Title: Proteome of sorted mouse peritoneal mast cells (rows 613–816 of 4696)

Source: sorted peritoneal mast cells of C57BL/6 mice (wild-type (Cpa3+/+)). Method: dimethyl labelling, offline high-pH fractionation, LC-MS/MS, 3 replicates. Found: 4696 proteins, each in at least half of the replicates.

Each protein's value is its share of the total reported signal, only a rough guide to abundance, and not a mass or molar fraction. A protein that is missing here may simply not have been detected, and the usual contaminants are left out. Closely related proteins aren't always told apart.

Add1; 160 ppm
Ehd1; 160 ppm
Prkra; 160 ppm
B2m; 160 ppm
Diaph1; 160 ppm
Ndufs1; 160 ppm
Psmb7; 160 ppm
Rtcb; 160 ppm
Hmox2; 160 ppm
Apmap; 160 ppm
Nedd4; 160 ppm
Hnrnph1; 150 ppm
Syk; 150 ppm
Copb2; 150 ppm
Yars1; 150 ppm
Ecm1; 150 ppm
Fkbp4; 150 ppm
Dcps; 150 ppm
Copg1; 150 ppm
Rpl35a; 150 ppm
Pdhb; 150 ppm
Tmx3; 150 ppm
Psmd3; 150 ppm
Cox5a; 150 ppm
Rpl30; 150 ppm
Scamp1; 150 ppm
Ivd; 150 ppm
Ppp6r1; 150 ppm
Tmod3; 150 ppm
Map4; 150 ppm
Fasn; 150 ppm
Pgm1; 150 ppm
Lyn; 150 ppm
Epb41l2; 150 ppm
Rps21; 150 ppm
Eml4; 150 ppm
Sh3kbp1; 150 ppm
Slc25a4; 150 ppm
Idh3a; 150 ppm
Kif3b; 150 ppm
Nipsnap2; 150 ppm
Mtco2; 150 ppm
Pfkp; 150 ppm
Sgsh; 150 ppm
Prg4; 150 ppm
Coro1c; 150 ppm
Gyg1; 150 ppm
Dbi; 140 ppm
Pitpna; 140 ppm
Irag2; 140 ppm
Etfdh; 140 ppm
Capns1; 140 ppm
Tmed10; 140 ppm
G6pdx; 140 ppm
Prpf19; 140 ppm
Nap1l4; 140 ppm
Arf4; 140 ppm
Stim1; 140 ppm
Pck2; 140 ppm
Rps15a; 140 ppm
M6pr; 140 ppm
Nqo2; 140 ppm
Psma2; 140 ppm
Dnm2; 140 ppm
Gpd1l; 140 ppm
Eif2s1; 140 ppm
Ctsa; 140 ppm
Arhgap45; 140 ppm
Rpl36; 140 ppm
Eif3c; 140 ppm
Uba2; 140 ppm
Rps11; 140 ppm
Acaca; 140 ppm
Rab2a; 140 ppm
Camk2d; 140 ppm
Rpl22; 140 ppm
Hmgb2; 140 ppm
Lman2; 140 ppm
Psmc5; 140 ppm
Dpp3; 140 ppm
Mybbp1a; 140 ppm
Cd82; 140 ppm
Ybx1; 140 ppm
Rnpep; 140 ppm
Ube2l3; 140 ppm
Rpl27a; 130 ppm
Eif3d; 130 ppm
Usp9x; 130 ppm
Xpo1; 130 ppm
Elob; 130 ppm
Nudc; 130 ppm
Erap1; 130 ppm
Rad23a; 130 ppm
Suclg2; 130 ppm
Ckb; 130 ppm
Pafah1b1; 130 ppm
Comt; 130 ppm
Tmpo; 130 ppm
Rock1; 130 ppm
Dnajb11; 130 ppm
Gspt1/Gspt2; 130 ppm
Acin1; 130 ppm
Slc16a1; 130 ppm
Srsf3; 130 ppm
Ipo5; 130 ppm
Stx7; 130 ppm
Ehd4; 130 ppm
Srsf7; 130 ppm
Supt16h; 130 ppm
Rpl27; 130 ppm
Msra; 130 ppm
Top1; 130 ppm
Taok3; 130 ppm
Crlf3; 130 ppm
Tpm4; 130 ppm
Acaa1a; 130 ppm
Atp6v0d1; 130 ppm
Nceh1; 130 ppm
Fundc2; 130 ppm
Psmd13; 130 ppm
Ewsr1; 120 ppm
Kdsr; 120 ppm
Rangap1; 120 ppm
H1-1; 120 ppm
Nop58; 120 ppm
Sacm1l; 120 ppm
Rbm25; 120 ppm
Capza1; 120 ppm
Rpl18a; 120 ppm
Cbr1; 120 ppm
Emilin2; 120 ppm
Lrrfip1; 120 ppm
Sucla2; 120 ppm
Pgrmc2; 120 ppm
Rpl23; 120 ppm
Dlat; 120 ppm
Ide; 120 ppm
Stk24; 120 ppm
Lap3; 120 ppm
Tcea1; 120 ppm
Spn; 120 ppm
Myo18a; 120 ppm
Stat5a; 120 ppm
Snrpb/Snrpn; 120 ppm
Paics; 120 ppm
Tsn; 120 ppm
Calu; 120 ppm
Xpo7; 120 ppm
Aco1; 120 ppm
Serbp1; 120 ppm
Apex1; 120 ppm
Ndufa4; 120 ppm
Ak3; 120 ppm
Smarca4; 120 ppm
Aldh3a2; 120 ppm
Cox6b1; 120 ppm
Hcfc1; 120 ppm
Prkcd; 120 ppm
Atp5me; 120 ppm
Ap1b1; 120 ppm
Flii; 120 ppm
Ddx3y; 120 ppm
Rnmt; 120 ppm
Napa; 110 ppm
Mthfd1; 110 ppm
Actb; 110 ppm
Tmed9; 110 ppm
Vdac3; 110 ppm
Ddx6; 110 ppm
Psmd1; 110 ppm
Atp5f1e; 110 ppm
Ccar2; 110 ppm
Acadvl; 110 ppm
Myo1e; 110 ppm
Phgdh; 110 ppm
Echs1; 110 ppm
Cse1l; 110 ppm
Acad9; 110 ppm
Acsl5; 110 ppm
Arpc5; 110 ppm
Pyhin1/Ifi214; 110 ppm
Celf2; 110 ppm
Sfxn3; 110 ppm
Dennd4c; 110 ppm
Atp6v1e1; 110 ppm
Psmb8; 110 ppm
Manf; 110 ppm
Vamp3; 110 ppm
Caprin1; 110 ppm
Arid1a; 110 ppm
Psmc6; 110 ppm
Psmc3; 110 ppm
Sh3bgrl3; 110 ppm
Slc6a4; 110 ppm
Ddx21; 110 ppm
Rpl35; 110 ppm
Got1; 110 ppm
Ctbp1; 110 ppm
Gbp2b; 110 ppm
Hsd17b10; 110 ppm
Srrt; 110 ppm
Gltp; 110 ppm
Mat2a; 110 ppm
Chd4; 110 ppm